**SPOUT domain containing methyltransferase 1 (SPOUT1), Sus scrofa**

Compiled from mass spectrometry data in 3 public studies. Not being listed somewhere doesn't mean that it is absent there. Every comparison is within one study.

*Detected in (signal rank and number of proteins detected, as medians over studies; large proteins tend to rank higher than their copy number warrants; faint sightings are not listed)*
• stomach fundus  rank 1200 of 2400 (1 study)
• ileum  rank 1700 of 3300 (1 study)
• pancreas  rank 2900 of 6900 (1 study)
• pancreatic ductal organoids  rank 4400 of 8300 (1 study)